## Gallus gallus NP_001264304.2, glutathione S-transferase omega-1

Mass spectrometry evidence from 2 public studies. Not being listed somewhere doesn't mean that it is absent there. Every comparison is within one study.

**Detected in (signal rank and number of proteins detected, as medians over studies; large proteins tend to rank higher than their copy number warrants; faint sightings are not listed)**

  DF-1 cells (Gallus gallus with Infectious bursal disease virus)	no. 210 of 2900 (1 study)
  DF-1 cells	no. 220 of 2800 (1 study)
  upper beak epithelium	no. 810 of 1500 (1 study)
  egg tooth	no. 930 of 1400 (1 study)